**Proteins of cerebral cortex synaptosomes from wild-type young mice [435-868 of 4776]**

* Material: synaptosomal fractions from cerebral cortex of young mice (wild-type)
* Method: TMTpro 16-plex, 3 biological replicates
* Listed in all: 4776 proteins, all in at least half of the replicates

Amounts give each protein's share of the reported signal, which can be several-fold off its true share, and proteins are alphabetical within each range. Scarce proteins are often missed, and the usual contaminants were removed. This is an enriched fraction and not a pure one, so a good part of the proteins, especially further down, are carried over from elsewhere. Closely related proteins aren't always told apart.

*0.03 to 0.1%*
gene,usual_location
Abr,cell projection and dendritic spine
Acaa2,mitochondrion
Acadvl,mitochondrion
Acot13,cytoplasm and cytosol
Acsf2,mitochondrion
Acsl1,mitochondrion and peroxisome
Actr3b,cytoplasm and cytoskeleton
Adam22,cell membrane and cell projection
Adcy9,cell membrane
Add3,cytoplasm and cytoskeleton
Adgrl1,cell membrane and cell projection
Adgrl3,cell membrane and postsynaptic cell membrane
Afdn,cell junction and adherens junction
Aifm1,mitochondrion and cytoplasm
Ak1,cytoplasm
Ak3,mitochondrion
Akr1a1,cytoplasm and cytosol
Aldh7a1,cytoplasm and cytosol
Alg2,endoplasmic reticulum
Anxa5,
Ap1g1,Golgi and cytoplasmic vesicle
Ap2s1,cell membrane and membrane
Apoe,secreted and extracellular space
Arfgap1,cytoplasm and Golgi
Arhgap39,nucleus
Arhgdia,cytoplasm
Arhgef2,cytoplasm and cytoskeleton
Arl8b/Arl8a,late endosome membrane and lysosome
Arpc4,cytoplasm and cytoskeleton
Asrgl1,cytoplasm
Astn1,cell membrane and perikaryon
Atl1,endoplasmic reticulum and Golgi
Atp1a4/Atp1a3/Atp1a2,cell membrane
Atp5f1d,mitochondrion
Atp6v0c,cytoplasmic vesicle and clathrin-coated vesicle membrane
Atp6v1d,membrane and cytoplasmic vesicle
Bcap31,endoplasmic reticulum
Bsg,cell membrane and photoreceptor inner segment
C1qbp,mitochondrion and nucleus
C2cd2l,endoplasmic reticulum and cell membrane
Cacna1e,membrane
Cacna2d3,membrane
Calm2,cytoplasm and cytoskeleton
Camk2d,cell membrane and sarcolemma
Camk2g,sarcoplasmic reticulum membrane
Capn5,
Capza2,
Caskin1,cytoplasm
Cdc42bpb,cytoplasm and cell membrane
Cdh13,cell membrane and cytoplasm
Cdh2,cell membrane and sarcolemma
Cds2,endoplasmic reticulum
Cep170,cytoplasm and cytoskeleton
Cit,cytoplasm
Clip1/Clip2,cytoplasm and cytoskeleton
Clip2,cytoplasm and cytoskeleton
Clybl,mitochondrion
Cntnap1,membrane and cell junction
Cntnap2,membrane and cell projection
Coro1c,cell membrane and cell projection
Cpe,cytoplasmic vesicle and secretory vesicle
Cpne6,cytoplasm and cell membrane
Crym,cytoplasm
Csrp1,nucleus
Ctnnd1,cell junction and adherens junction
Ctsd,lysosome and melanosome
Cul3,nucleus and Golgi
Cxadr,cell membrane and basolateral cell membrane
Cyc1,mitochondrion
Cycs,mitochondrion
Dars1,cytoplasm
Dbnl,cytoplasm and cytoskeleton
Ddah1,
Ddb1,cytoplasm and nucleus
Ddost,endoplasmic reticulum
Ddx1,nucleus and cytoplasm
Ddx3y/Ddx3x,cytoplasm and nucleus
Diras2,cell membrane
Dlgap1,cell membrane and postsynaptic density
Dlgap2,cell membrane and postsynaptic density
Dlgap3,cell membrane and postsynaptic density
Dnaja1,membrane and cytoplasm
Dnajc11,mitochondrion
Dnajc5,cytoplasm and cytosol
Dpp10,cell membrane
Dync1li1,cytoplasm and chromosome
Eea1,cytoplasm and early endosome membrane
Ehd3,recycling endosome membrane and cell membrane
Eif3a,cytoplasm and cytoskeleton
Eif4a1,cytoplasm and perinuclear region
Eif4b,
Epha4,cell membrane and cell projection
Eprs1,cytoplasm and cytosol
Eps15l1,cell membrane and nucleus
Erlin2,endoplasmic reticulum
Etfa,mitochondrion
Etfdh,mitochondrion
Ezr,apical cell membrane and cell projection
Fabp3,cytoplasm
Farp1,cell membrane and synapse
Fbxo41,
Fkbp8,mitochondrion
Flot1,cell membrane and endosome
Gabbr2,cell membrane and postsynaptic cell membrane
Gabra1,postsynaptic cell membrane and cell membrane
Ganab,endoplasmic reticulum and Golgi
Gdap1/Gdap1l1,mitochondrion and cytoplasm
Gdap1l1,
Gk,mitochondrion and nucleus
Glg1,cell membrane and Golgi
Glod4,mitochondrion
Gnai3/Gnao1/Gnai2/…,cytoplasm and cell membrane
Gnaq,cell membrane and Golgi
Gnas/Gna12/Gnai3/…,cell membrane
Gnaz,membrane
Gnb2,cytoplasm and perinuclear region
Gnb5,membrane
Gpd1,cytoplasm
Gpd1l,cytoplasm
Gphn,postsynaptic cell membrane and cell membrane
Grin2a,cell projection and dendritic spine
Grm5,cell membrane
Gsn,cytoplasm and cytoskeleton
Gstm5,cytoplasm
Hacd3,endoplasmic reticulum
Hadhb,mitochondrion and endoplasmic reticulum
Hba,
Hbb-b1,
Hdlbp,cytoplasm and nucleus
Hip1r,cytoplasm and perinuclear region
Hmox2,microsome membrane and endoplasmic reticulum
Hnrnpk,cytoplasm and nucleus
Hnrnpu,nucleus and chromosome
Hpca,cytoplasm and cytosol
Hsd17b4,peroxisome
Hspa1a/Hspa8/Hspa2,cytoplasm and nucleus
Hspa2,cytoplasm and cytoskeleton
Hspe1,mitochondrion
Iars2,mitochondrion
Icam5,membrane
Idh1,cytoplasm and cytosol
Iqsec2,cytoplasm
Itsn1,endomembrane system and synapse
Ivd,mitochondrion
Kcnab2,cytoplasm and membrane
Kctd16,presynaptic cell membrane and postsynaptic cell membrane
Kif21a,cytoplasm and cytoskeleton
Kif5b/Kif5c,cytoplasm and cytoskeleton
Kif5c,cytoplasm and cytoskeleton
Klc1,cell projection and growth cone
Kpnb1,cytoplasm and nucleus
Lancl2,nucleus and cytoplasm
Lap3,cytoplasm
Lasp1,cytoplasm and cell cortex
Lgi1,secreted and synapse
Lrrc59,microsome membrane and endoplasmic reticulum
Madd,cell membrane and cytoplasm
Maoa,mitochondrion
Maob/Maoa,mitochondrion
Map2k1,cytoplasm and cytoskeleton
Mapk1,cytoplasm and cytoskeleton
Mapk3/Mapk1,cytoplasm and nucleus
Mapk8ip3,cytoplasm and Golgi
Mapre3,cytoplasm and cytoskeleton
Me3,mitochondrion
Mfn2,mitochondrion
Mia3,endoplasmic reticulum
Micu3,mitochondrion
Mink1,cytoplasm and postsynaptic density
Mog,membrane
Mtch2,mitochondrion
Mthfd1,cytoplasm
Mtx1,mitochondrion
Mtx2,mitochondrion
Myh14/Myh11/Myh9/…,
Myo6,Golgi and nucleus
Nars1,cytoplasm
Nbea,membrane and endomembrane system
Ncald,
Nceh1,cell membrane and microsome
Ndufa12,mitochondrion
Ndufb5,mitochondrion
Ndufb6,mitochondrion
Ndufc2,mitochondrion
Ndufs7,mitochondrion
Negr1,cell membrane
Nipsnap2,mitochondrion and cytoplasm
Nras/Kras,cell membrane and Golgi
Nrxn2,presynaptic cell membrane
Nt5dc3,
Oat,mitochondrion
Ola1,cytoplasm and nucleus
Osbpl8,endoplasmic reticulum and nucleus
Otub1,cytoplasm
Pacs1,Golgi
Pafah1b1,cytoplasm and cytoskeleton
Pak1,cytoplasm and cell junction
Pakap,apical cell membrane
Pals2/Mpp2,membrane
Park7,cell membrane and cytoplasm
Pcca,mitochondrion
Pccb,mitochondrion
Pdcd6ip,cytoplasm and cytosol
Pde10a,cytoplasm and cytosol
Pde1b,cytoplasm and cytosol
Pdhx,mitochondrion
Pdia6,endoplasmic reticulum and cell membrane
Pfn1,cytoplasm and cytoskeleton
Pgam5,mitochondrion
Pgm1,cytoplasm
Pgm2l1,cytoplasm and cytosol
Phf24,
Phgdh,
Pip5k1c,cell membrane and endomembrane system
Pitpna/Pitpnb,cytoplasm and nucleus
Pitrm1,mitochondrion
Plppr4,postsynaptic density membrane
Plxna1,cell membrane
Ppfia2,cytoplasm and cell surface
Ppid,cytoplasm and nucleus
Ppp1cc/Ppp1ca/Ppp1cb,cytoplasm and nucleus
Ppp1r12a,cytoplasm and cytoskeleton
Ppp1r7,nucleus
Ppp1r9b,cytoplasm and cytoskeleton
Ppp2cb/Ppp2ca,cytoplasm and nucleus
Ppp3cb,cytoplasm
Ppp3r1,cytoplasm and cytosol
Ppp5c,nucleus and cytoplasm
Prdx3,mitochondrion and cytoplasm
Prkacb,cytoplasm and cell membrane
Prkar2a,cytoplasm and cell membrane
Prkca,cytoplasm and cell membrane
Prkce,cytoplasm and cytoskeleton
Prrt2,cell membrane and presynaptic cell membrane
Psma1,cytoplasm and nucleus
Psmc1,cytoplasm and nucleus
Psmc2,cytoplasm
Psmc3,cytoplasm and nucleus
Psmd1,
Psmd2,
Ptk2b,cytoplasm and perinuclear region
Ptprd,membrane
Pura,nucleus
Pygm/Pygb,
Rab11b,recycling endosome membrane and cytoplasmic vesicle
Rab18,endoplasmic reticulum and Golgi
Rab1b,cytoplasm and membrane
Rab3c/Rab3d,cell membrane
Rab5c/Rab5a/Rab5b,cell membrane and early endosome membrane
Rac3/Rac1,cytoplasm and endomembrane system
Rack1,cell membrane and cytoplasm
Rapgef4,cytoplasm and membrane
Rasal1,
Rdx/Msn/Ezr,cell membrane and cytoplasm
Relch,recycling endosome and Golgi
Rgs7,cytoplasm and cytosol
Rhob,late endosome membrane and cell membrane
Rmdn3,mitochondrion and cytoplasm
Rpl3,nucleus and nucleolus
Rpl5,cytoplasm and nucleus
Rpl7,cytoplasm
Rplp0,nucleus and cytoplasm
Rpn2,endoplasmic reticulum
Rps2,cytoplasm and nucleus
Rps3,cytoplasm and nucleus
Rps4x,cytoplasm and nucleus
Rufy3,cytoplasm and endomembrane system
Sacm1l,endoplasmic reticulum and Golgi
Sars1,cytoplasm and nucleus
Sbf1,cytoplasm and perinuclear region
Scai,membrane and nucleus
Scamp5,cell membrane and Golgi
Sccpdh,
Scrn1,cytoplasm
Sdhb,mitochondrion
Sec23a,cytoplasmic vesicle and copii-coated vesicle membrane
Sec31a/Actn1,cytoplasm and cytoplasmic vesicle
Septin11,cytoplasm and cytoskeleton
Septin2,cytoplasm and cytoskeleton
Septin4,cytoplasm and cell projection
Septin9,cytoplasm and cytoskeleton
Sfxn1/Sfxn3,mitochondrion
Sfxn5,mitochondrion
Sh3glb2,cytoplasm
Shank3,cytoplasm and synapse
Sipa1l1,cytoplasm and cytoskeleton
Skt,cytoplasm and cytoskeleton
Slc12a6/Slc12a5,cell membrane and basolateral cell membrane
Slc17a7,cytoplasmic vesicle and secretory vesicle
Slc25a18/Slc25a22,mitochondrion
Slc2a3,cell membrane and perikaryon
Slc32a1,cytoplasmic vesicle membrane and presynapse
Slc4a10,basolateral cell membrane and apical cell membrane
Slc6a1,cell membrane and presynapse
Slc6a11,cell membrane
Slk,cytoplasm
Snap23/Snap25,cell membrane and synapse
Snap47,endomembrane system and cytoplasm
Snca,cytoplasm and membrane
Snph,membrane and synapse
Sod1,cytoplasm and nucleus
Sod2,mitochondrion
Sorbs2,cytoplasm and perinuclear region
Srgap3,
Stxbp5l,cytoplasm and cell membrane
Syt7,cell membrane and presynaptic cell membrane
Taldo1,nucleus and cytoplasm
Them4,cell membrane and cell projection
Thy1,cell membrane
Timm44,mitochondrion
Tmod2,cytoplasm and cytoskeleton
Tnc,secreted and extracellular space
Tomm40,mitochondrion
Tppp,Golgi and cytoplasm
Ttc7b,cytoplasm and cytosol
Tubb5,cytoplasm and cytoskeleton
Ube2o,cytoplasm and nucleus
Ubr4,cytoplasm and cytoskeleton
Uggt1,endoplasmic reticulum
Ugp2,cytoplasm
Usp9x,cytoplasm and cytosol
Vamp3/Vamp2,early endosome membrane and recycling endosome membrane
Vat1l,
Vcl,cell membrane and cell junction
Vps13c,mitochondrion and lipid droplet
Vps35,cytoplasm and membrane
Wasf1,cytoplasm and cytoskeleton
Wfs1,endoplasmic reticulum and cytoplasmic vesicle
Yars1,cytoplasm and nucleus
Ywhab,cytoplasm and melanosome

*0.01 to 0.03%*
gene,usual_location
Abcb7,mitochondrion
Abhd12,endoplasmic reticulum and mitochondrion
Abi1,cytoplasm and nucleus
Abi2/Abi1,cell projection and lamellipodium
Acaca,cytoplasm and cytosol
Acox1,peroxisome
Ahsa1,cytoplasm and cytosol
Ak5,cytoplasm
Aldh18a1,mitochondrion
Apmap,membrane
App,cell membrane and membrane
Arhgap1,cytoplasm
Arhgef7,cell junction and focal adhesion
Atp5mg,mitochondrion
Bcan,secreted and extracellular space
Brsk1/Brsk2,cytoplasm and nucleus
Ca2,cytoplasm and cell membrane
Cacna1a,cell membrane
Cacna1b,membrane
Ccdc47,endoplasmic reticulum and rough endoplasmic reticulum membrane
Ccdc88a,cell membrane and cytoplasm
Cd200,cell membrane
Cd47,cell membrane
Cnksr2,cytoplasm and membrane
Csde1,cytoplasm and stress granule
Cspg5,cell membrane and synaptic cell membrane
Ctsb,lysosome and melanosome
Cyb5r3,endoplasmic reticulum and mitochondrion
Cyp46a1,endoplasmic reticulum and microsome membrane
Dbt,mitochondrion
Dnaja2,membrane
Dstn,
Efr3b,cell membrane and cytoplasm
Elmo2/Elmo1,cytoplasm and cytosol
Exoc5,cytoplasm and midbody
Fahd2a,mitochondrion
Fech,mitochondrion
Gabbr1,cell membrane and postsynaptic cell membrane
Gad1,
Gfm1,mitochondrion
Gna13,membrane and melanosome
Gnai1,nucleus and cytoplasm
Gria3,cell membrane and postsynaptic cell membrane
Gucy1b1,cytoplasm
Hadh,mitochondrion and nucleus
Hars1,cytoplasm
Hepacam,cytoplasm and cell membrane
Hgs,cytoplasm and early endosome membrane
Itpr2/Itpr1,endoplasmic reticulum and cytoplasmic vesicle
Kif1a,cytoplasm and cytoskeleton
Lrrc57,membrane
Mag,cell membrane and membrane raft
Map4k4/Tnik/Mink1,cytoplasm
Mapre2,cytoplasm and cytoskeleton
Mgll,cytoplasm and cytosol
Mpc2,mitochondrion
Mpst,cytoplasm and mitochondrion
Myh11/Myh9,melanosome and cytoplasm
Ndrg3,
Ndufb8,mitochondrion
Ndufs4,mitochondrion
Nf1,nucleus and nucleolus
Nipsnap1,mitochondrion
Nsfl1c,nucleus and Golgi
Ogt,cytoplasm and nucleus
Olfm1,secreted and synapse
Pa2g4,cytoplasm and nucleus
Pck2,mitochondrion
Pde1a/Pde1c/Pde1b,cell projection and cilium
Phyhip,
Ppp2r5e,cytoplasm
Prdx6,cytoplasm and lysosome
Prep,cytoplasm
Prickle2,nucleus
Prxl2a,cytoplasm and secreted
Psat1,
Psma3,cytoplasm and nucleus
Psma4,cytoplasm and nucleus
Psma6,cytoplasm and nucleus
Psmb5,cytoplasm and nucleus
Rab35,cell membrane and membrane
Rabep1,cytoplasm and early endosome
Rap2c/Rap2b/Rap2a,cytoplasm and recycling endosome membrane
Rapgef2,cytoplasm and perinuclear region
Rhot1,mitochondrion
Rpl10a,cytoplasm
Scamp1,Golgi and recycling endosome membrane
Slc17a6,cytoplasmic vesicle and secretory vesicle
Slc25a1,mitochondrion
Slmap,cell membrane and sarcolemma
Srgap2,cell membrane and cell projection
Stx12,endosome membrane and Golgi
Stxbp5,cytoplasm and cell membrane
Tars1,cytoplasm
Tf,secreted
Tfrc,cell membrane and melanosome
Tjp1,cell membrane and cell junction
Tmed10,endoplasmic reticulum and Golgi
Tmem65,cell membrane and mitochondrion
Tnik/Mink1,nucleus and cytoplasm
Trap1,mitochondrion
Tst,mitochondrion
Vps26b,cytoplasm and membrane
Wars1,cytoplasm